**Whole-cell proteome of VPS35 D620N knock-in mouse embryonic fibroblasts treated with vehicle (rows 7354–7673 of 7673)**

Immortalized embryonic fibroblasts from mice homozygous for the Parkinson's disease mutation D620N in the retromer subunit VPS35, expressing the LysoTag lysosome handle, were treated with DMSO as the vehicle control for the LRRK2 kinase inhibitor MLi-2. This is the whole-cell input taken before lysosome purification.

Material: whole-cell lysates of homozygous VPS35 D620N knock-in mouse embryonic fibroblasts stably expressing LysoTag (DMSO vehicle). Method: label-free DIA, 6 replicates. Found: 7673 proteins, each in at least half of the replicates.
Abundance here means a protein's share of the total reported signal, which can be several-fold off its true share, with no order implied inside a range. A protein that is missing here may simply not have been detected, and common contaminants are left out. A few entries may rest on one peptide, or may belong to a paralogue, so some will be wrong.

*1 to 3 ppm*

| gene | protein name |
| --- | --- |
| Aamdc | Mth938 domain-containing protein |
| Abca1 | Phospholipid-transporting ATPase ABCA1 |
| Abcc10 | ATP-binding cassette sub-family C member 10 |
| Abhd14a | Protein ABHD14A |
| Agtpbp1 | Cytosolic carboxypeptidase 1 |
| Ahr | Aryl hydrocarbon receptor |
| Aldh1a3 | Retinaldehyde dehydrogenase 3 |
| Als2 | Alsin |
| Ankrd26 | Ankyrin repeat domain-containing protein 26 |
| Ankrd49 | Ankyrin repeat domain-containing protein 49 |
| Ankrd54 | Ankyrin repeat domain-containing protein 54 |
| Arhgap19 | Rho GTPase-activating protein 19 |
| Arhgef39 | Rho guanine nucleotide exchange factor 39 |
| Aspm | Abnormal spindle-like microcephaly-associated protein homolog |
| Atg9a | Autophagy-related protein 9A |
| Atp5mc1 | ATP synthase F(0) complex subunit C1, mitochondrial |
| B4galt6 | Beta-1,4-galactosyltransferase 6 |
| Bbx | HMG box transcription factor BBX |
| Bid | BH3-interacting domain death agonist |
| Bloc1s6 | Biogenesis of lysosome-related organelles complex 1 subunit 6 |
| Boc | Brother of CDO |
| Brcc3dc | Lys-63-specific deubiquitinase BRCC36-like |
| Brip1 | Fanconi anemia group J protein homolog |
| C1ra | Complement C1r-A subcomponent |
| C9orf72 | Guanine nucleotide exchange factor C9orf72 homolog |
| Ca13 | Carbonic anhydrase 13 |
| Cachd1 | VWFA and cache domain-containing protein 1 |
| Cacnb2 | Voltage-dependent L-type calcium channel subunit beta-2 |
| Casp2 | Caspase-2 |
| Castor2 | Cytosolic arginine sensor for mTORC1 subunit 2 |
| Ccdc8 | Coiled-coil domain-containing protein 8 homolog |
| Ccp110 | Centriolar coiled-coil protein of 110 kDa |
| Cd14 | Monocyte differentiation antigen CD14 |
| Cdc45 | Cell division control protein 45 homolog |
| Cdh3 | Cadherin-3 |
| Cdk16 | Cyclin-dependent kinase 16 |
| Cdk18 | Cyclin-dependent kinase 18 |
| Cenpl | Centromere protein L |
| Cep78 | Centrosomal protein of 78 kDa |
| Cep85 | Centrosomal protein of 85 kDa |
| Cep95 | Centrosomal protein of 95 kDa |
| Cgas | Cyclic GMP-AMP synthase |
| Ciao2b | Cytosolic iron-sulfur assembly component 2B |
| Cinp | Cyclin-dependent kinase 2-interacting protein |
| Clcn3 | H(+)/Cl(-) exchange transporter 3 |
| Clec2d | C-type lectin domain family 2 member D |
| Cluap1 | Clusterin-associated protein 1 |
| Cmc4 | Cx9C motif-containing protein 4 |
| Cpm | Carboxypeptidase M |
| Cryab | Alpha-crystallin B chain |
| Crybg3 | Beta/gamma crystallin domain-containing protein 3 |
| Cyb5r2 | NADH-cytochrome b5 reductase 2 |
| Cystm1 | Cysteine-rich and transmembrane domain-containing protein 1 |
| Dcaf6 | DDB1- and CUL4-associated factor 6 |
| Dcun1d4 | DCN1-like protein 4 |
| Dennd6a | Protein DENND6A |
| Dgkd | Diacylglycerol kinase delta |
| Dnajb9 | DnaJ homolog subfamily B member 9 |
| Dnmbp | Dynamin-binding protein |
| Dop1a | Protein DOP1A |
| Dtna | Dystrobrevin alpha |
| Edem2 | ER degradation-enhancing alpha-mannosidase-like protein 2 |
| Eef2kmt | Protein-lysine N-methyltransferase EEF2KMT |
| Eeig2 | EEIG family member 2 |
| Elf4 | ETS-related transcription factor Elf-4 |
| Entpd7 | Ectonucleoside triphosphate diphosphohydrolase 7 |
| Eola1 | Protein EOLA1 |
| Eri2 | ERI1 exoribonuclease 2 |
| Esrra | Steroid hormone receptor ERR1 |
| Evpl | Envoplakin |
| Fbxo2 | F-box only protein 2 |
| Fbxo45 | F-box/SPRY domain-containing protein 1 |
| Fbxo46 | F-box only protein 46 |
| Fchsd2 | F-BAR and double SH3 domains protein 2 |
| Ferry3 | FERRY endosomal RAB5 effector complex subunit 3 |
| Fkbpl | FK506-binding protein-like |
| Fzd8 | Frizzled-8 |
| Galnt3 | Polypeptide N-acetylgalactosaminyltransferase 3 |
| Gamt | Guanidinoacetate N-methyltransferase |
| Gap43 | Neuromodulin |
| Gdpd5 | Glycerophosphodiester phosphodiesterase domain-containing protein 5 |
| Gfra1 | GDNF family receptor alpha-1 |
| Habp4 | Intracellular hyaluronan-binding protein 4 |
| Haus2 | HAUS augmin-like complex subunit 2 |
| Hmgn1 | Non-histone chromosomal protein HMG-14 |
| Hus1 | Checkpoint protein HUS1 |
| Ift122 | Intraflagellar transport protein 122 homolog |
| Ift46 | Intraflagellar transport protein 46 homolog |
| Ift81 | Intraflagellar transport protein 81 homolog |
| Il13ra1 | Interleukin-13 receptor subunit alpha-1 |
| Immp2l | Mitochondrial inner membrane protease subunit 2 |
| Ing1 | Inhibitor of growth protein 1 |
| Inpp4a | Inositol polyphosphate-4-phosphatase type I A |
| Inpp5e | Phosphatidylinositol polyphosphate 5-phosphatase type IV |
| Irak1bp1 | Interleukin-1 receptor-associated kinase 1-binding protein 1 |
| Jag1 | Protein jagged-1 |
| Jdp2 | Jun dimerization protein 2 |
| Kdm4c | Lysine-specific demethylase 4C |
| Kif3a | Kinesin-like protein KIF3A |
| Klhdc8b | Kelch domain-containing protein 8B |
| Klhl2 | Kelch-like protein 2 |
| Klra4 | Killer cell lectin-like receptor 4 |
| Lama4 | Laminin subunit alpha-4 |
| Lig4 | DNA ligase 4 |
| Lmtk2 | Serine/threonine-protein kinase LMTK2 |
| Lrig2 | Leucine-rich repeats and immunoglobulin-like domains protein 2 |
| Ltbr | Tumor necrosis factor receptor superfamily member 3 |
| Lyset | Lysosomal enzyme trafficking factor |
| Mapk11 | Mitogen-activated protein kinase 11 |
| Mcm10 | Protein MCM10 homolog |
| Mcts2 | Malignant T-cell-amplified sequence 2 |
| Mdm2 | E3 ubiquitin-protein ligase Mdm2 |
| Mef2c | Myocyte-specific enhancer factor 2C |
| Megf6 | Multiple epidermal growth factor-like domains protein 6 |
| Mfap2 | Microfibrillar-associated protein 2 |
| Mfsd14b | Hippocampus abundant transcript-like protein 1 |
| Mfsd3 | Major facilitator superfamily domain-containing protein 3 |
| Mmp11 | Stromelysin-3 |
| Moxd1 | DBH-like monooxygenase protein 1 |
| Mppe1 | Metallophosphoesterase 1 |
| Mreg | Melanoregulin |
| Mrfap1 | MORF4 family-associated protein 1 |
| Mtf2 | Metal-response element-binding transcription factor 2 |
| Myh3 | Myosin-3 |
| Myh7 | Myosin-7 |
| Myl11 | Myosin regulatory light chain 11 |
| Myl6b | Myosin light chain 6B |
| Nacc2 | Nucleus accumbens-associated protein 2 |
| Ndor1 | NADPH-dependent diflavin oxidoreductase 1 |
| Ndufab1 | Acyl carrier protein, mitochondrial |
| Neil1 | Endonuclease 8-like 1 |
| Neil3 | Endonuclease 8-like 3 |
| Nek4 | Serine/threonine-protein kinase Nek4 |
| Nek8 | Serine/threonine-protein kinase Nek8 |
| Nhsl1 | NHS-like protein 1 |
| Nin | Ninein |
| Nlgn4l | Neuroligin 4-like |
| Nmnat1 | Nicotinamide/nicotinic acid mononucleotide adenylyltransferase 1 |
| Nprl2 | GATOR1 complex protein NPRL2 |
| Nr1h2 | Oxysterols receptor LXR-beta |
| Nudt22 | Uridine diphosphate glucose pyrophosphatase NUDT22 |
| Otx1 | Homeobox protein OTX1 |
| Panx1 | Pannexin-1 |
| Parp10 | Protein mono-ADP-ribosyltransferase PARP10 |
| Pdgfb | Platelet-derived growth factor subunit B |
| Pdgfc | Platelet-derived growth factor C |
| Pdpn | Podoplanin |
| Pfdn5 | Prefoldin subunit 5 |
| Pgap4 | GPI-N-acetylgalactosamine transferase PGAP4 |
| Phyh | Phytanoyl-CoA dioxygenase, peroxisomal |
| Pkd1 | Polycystin-1 |
| Plekhm3 | Pleckstrin homology domain-containing family M member 3 |
| Pol | Retrovirus-related Pol polyprotein |
| Polm | DNA-directed DNA/RNA polymerase mu |
| Ppef2 | Serine/threonine-protein phosphatase with EF-hands 2 |
| Prss56 | Serine protease 56 |
| Ptp4a3 | Protein tyrosine phosphatase type IVA 3 |
| Ptpn3 | Tyrosine-protein phosphatase non-receptor type 3 |
| Q3TEI4 | Uncharacterized protein C15orf39 homolog |
| Ralgapa2 | Ral GTPase-activating protein subunit alpha-2 |
| Ranbp6 | Ran-binding protein 6 |
| Rap1gap2 | Rap1 GTPase-activating protein 2 |
| Rgl3 | Ral guanine nucleotide dissociation stimulator-like 3 |
| Rhbdd3 | Rhomboid domain-containing protein 3 |
| Rin3 | Ras and Rab interactor 3 |
| Rnf10 | E3 ubiquitin-protein ligase RNF10 |
| Rnf138 | E3 ubiquitin-protein ligase RNF138 |
| Rnf150 | RING finger protein 150 |
| Rnf168 | E3 ubiquitin-protein ligase RNF168 |
| Sall2 | Sal-like protein 2 |
| Sash1 | SAM and SH3 domain-containing protein 1 |
| Scrn1 | Secernin-1 |
| Scrn3 | Secernin-3 |
| Sdhaf2 | Succinate dehydrogenase assembly factor 2, mitochondrial |
| Sec31b | Protein transport protein Sec31B |
| Sephs2 | Selenide, water dikinase 2 |
| Sesn1 | Sestrin-1 |
| Setd5 | Histone-lysine N-methyltransferase SETD5 |
| Sh3bgrl2 | SH3 domain-binding glutamic acid-rich-like protein 2 |
| Simc1 | SUMO-interacting motif-containing protein 1 |
| Slc25a28 | Mitoferrin-2 |
| Slc25a39 | Mitochondrial glutathione transporter SLC25A39 |
| Slc2a8 | Solute carrier family 2, facilitated glucose transporter member 8 |
| Slc35d2 | Nucleotide sugar transporter SLC35D2 |
| Slc41a1 | Solute carrier family 41 member 1 |
| Slc41a3 | Solute carrier family 41 member 3 |
| Slc9a7 | Sodium/hydrogen exchanger 7 |
| Slco4a1 | Solute carrier organic anion transporter family member 4A1 |
| Smim11 | Small integral membrane protein 11 |
| Smpdl3a | Cyclic GMP-AMP phosphodiesterase SMPDL3A |
| Snapc1 | snRNA-activating protein complex subunit 1 |
| Snapc2 | snRNA-activating protein complex subunit 2 |
| Snrnp48 | U11/U12 small nuclear ribonucleoprotein 48 kDa protein |
| Snx10 | Sorting nexin-10 |
| Sorl1 | Sortilin-related receptor |
| Sowahc | Ankyrin repeat domain-containing protein SOWAHC |
| Ssc5d | Soluble scavenger receptor cysteine-rich domain-containing protein SSC5D |
| Stoml1 | Stomatin-like protein 1 |
| Sumo3 | Small ubiquitin-related modifier 3 |
| Taf1b | TATA box-binding protein-associated factor RNA polymerase I subunit B |
| Taf7 | Transcription initiation factor TFIID subunit 7 |
| Tafazzin | Tafazzin |
| Tef | Thyrotroph embryonic factor |
| Tgif1 | Homeobox protein TGIF1 |
| Them6 | Protein THEM6 |
| Timm9 | Mitochondrial import inner membrane translocase subunit Tim9 |
| Tinagl1 | Tubulointerstitial nephritis antigen-like |
| Tlr3 | Toll-like receptor 3 |
| Tm4sf1 | Transmembrane 4 L6 family member 1 |
| Tmco3 | Transmembrane and coiled-coil domain-containing protein 3 |
| Tmem106c | Transmembrane protein 106C |
| Tmem219 | Insulin-like growth factor-binding protein 3 receptor |
| Tmem248 | Transmembrane protein 248 |
| Tmem267 | Transmembrane protein 267 |
| Tnfsf12 | Tumor necrosis factor ligand superfamily member 12 |
| Top1mt | DNA topoisomerase I, mitochondrial |
| Trabd2b | Metalloprotease TIKI2 |
| Traf3 | TNF receptor-associated factor 3 |
| Traf3ip1 | TRAF3-interacting protein 1 |
| Trmt44 | Probable tRNA (uracil-O(2)-)-methyltransferase |
| Ttc9 | Tetratricopeptide repeat protein 9A |
| Tubb3 | Tubulin beta-3 chain |
| Tulp4 | Tubby-related protein 4 |
| Tyro3 | Tyrosine-protein kinase receptor TYRO3 |
| Tyw3 | tRNA wybutosine-synthesizing protein 3 homolog |
| Ubb/Ubc | Polyubiquitin-B |
| Usp45 | Ubiquitin carboxyl-terminal hydrolase 45 |
| Usp54 | Ubiquitin carboxyl-terminal hydrolase 54 |
| Vangl2 | Vang-like protein 2 |
| Vegfa | Vascular endothelial growth factor A, long form |
| Xiap | E3 ubiquitin-protein ligase XIAP |
| Xpa | DNA repair protein complementing XP-A cells homolog |
| Zfp14 | Zinc finger protein 14 |
| Zkscan3 | Zinc finger protein with KRAB and SCAN domains 3 |
| Znf146 | Zinc finger protein OZF |
| Znf235 | Zinc finger protein 235 |
| Znf260 | Zinc finger protein 260 |
| Znf574 | Zinc finger protein 574 |
| Znf579 | Zinc finger protein 579 |
| Znf580 | Zinc finger protein 580 |

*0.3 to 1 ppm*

| symbol | description |
| --- | --- |
| Acvr2a | Activin receptor type-2A |
| Arel1 | Apoptosis-resistant E3 ubiquitin protein ligase 1 |
| Arvcf | Splicing regulator ARVCF |
| C4bpa | C4b-binding protein |
| Ccdc126 | Coiled-coil domain-containing protein 126 |
| Ccdc9b | Coiled-coil domain-containing protein 9B |
| Cdkn2c | Cyclin-dependent kinase 4 inhibitor C |
| Cep164 | Centrosomal protein of 164 kDa |
| Cep19 | Centrosomal protein of 19 kDa |
| Cgrrf1 | Cell growth regulator with RING finger domain protein 1 |
| Clmn | Calmin |
| Cox7b | Cytochrome c oxidase subunit 7B, mitochondrial |
| Cpb2 | Carboxypeptidase B2 |
| Cramp1 | Protein cramped-like |
| Cryl1 | Lambda-crystallin homolog |
| Cyct | Cytochrome c, testis-specific |
| Dap | Death-associated protein 1 |
| Dhx32 | Putative pre-mRNA-splicing factor ATP-dependent RNA helicase DHX32 |
| Erfe | Erythroferrone |
| Fancg | Fanconi anemia group G protein homolog |
| Fst | Follistatin |
| Gmip | GEM-interacting protein |
| Gna14 | Guanine nucleotide-binding protein subunit alpha-14 |
| Grem1 | Gremlin-1 |
| Hes1 | Transcription factor HES-1 |
| Hps3 | BLOC-2 complex member HPS3 |
| Irak1 | Interleukin-1 receptor-associated kinase 1 |
| Kxd1 | KxDL motif-containing protein 1 |
| Lipg | Endothelial lipase |
| Lrrc75a | Leucine-rich repeat-containing protein 75A |
| Mettl23 | Histone-arginine methyltransferase METTL23 |
| Mfsd12 | Major facilitator superfamily domain-containing protein 12 |
| Mier3 | Mesoderm induction early response protein 3 |
| Mpnd | MPN domain-containing protein |
| Mt1 | Metallothionein-1 |
| Mxra7 | Matrix-remodeling-associated protein 7 |
| Net1 | Neuroepithelial cell-transforming gene 1 protein |
| Pheta1 | Sesquipedalian-1 |
| Phykpl | 5-phosphohydroxy-L-lysine phospho-lyase |
| Pik3ip1 | Phosphoinositide-3-kinase-interacting protein 1 |
| Pja1 | E3 ubiquitin-protein ligase Praja-1 |
| Pomgnt2 | Protein O-linked-mannose beta-1,4-N-acetylglucosaminyltransferase 2 |
| Ppp1r15b | Protein phosphatase 1 regulatory subunit 15B |
| Q922C1 | Uncharacterized protein C19orf44 homolog |
| Q9CWB7 | Glutaredoxin-like protein C5orf63 homolog |
| Rbm12b1 | RNA-binding protein 12B-A |
| Rnf217 | E3 ubiquitin-protein ligase RNF217 |
| Rnf34 | E3 ubiquitin-protein ligase RNF34 |
| Rpgrip1l | Protein fantom |
| Rtkn | Rhotekin |
| S100a14 | Protein S100-A14 |
| Senp2 | Sentrin-specific protease 2 |
| Slc25a38 | Mitochondrial glycine transporter |
| Slc35c2 | Solute carrier family 35 member C2 |
| Slc36a4 | Neutral amino acid uniporter 4 |
| Slc50a1 | Sugar transporter SWEET1 |
| Snai2 | Zinc finger protein SNAI2 |
| Ssh2 | Protein phosphatase Slingshot homolog 2 |
| Steap1 | STEAP1 protein |
| Sytl5 | Synaptotagmin-like protein 5 |
| Talpid3 | Protein TALPID3 |
| Tamalin | General receptor for phosphoinositides 1-associated scaffold protein |
| Tcea3 | Transcription elongation factor A protein 3 |
| Tmem50b | Transmembrane protein 50B |
| Tnfrsf22 | Tumor necrosis factor receptor superfamily member 22 |
| Trpt1 | tRNA 2'-phosphotransferase 1 |
| Tslp | Thymic stromal lymphopoietin |
| Ttc8 | Tetratricopeptide repeat protein 8 |
| Wdtc1 | WD and tetratricopeptide repeats protein 1 |
| Wtip | Wilms tumor protein 1-interacting protein |
| Znf276 | Zinc finger protein 276 |
| Znf496 | Zinc finger protein 496 |

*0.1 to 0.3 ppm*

| gene | protein |
| --- | --- |
| Dnajc28 | DnaJ homolog subfamily C member 28 |
| Krt20 | Keratin, type I cytoskeletal 20 |
| Manbal | Protein MANBAL |
| Marchf7 | E3 ubiquitin-protein ligase MARCHF7 |
| Rit1 | GTP-binding protein Rit1 |
| Tgfbi | Transforming growth factor-beta-induced protein ig-h3 |
| Uba52 | Ubiquitin-ribosomal protein eL40 fusion protein |
| Znf185 | Zinc finger protein 185 |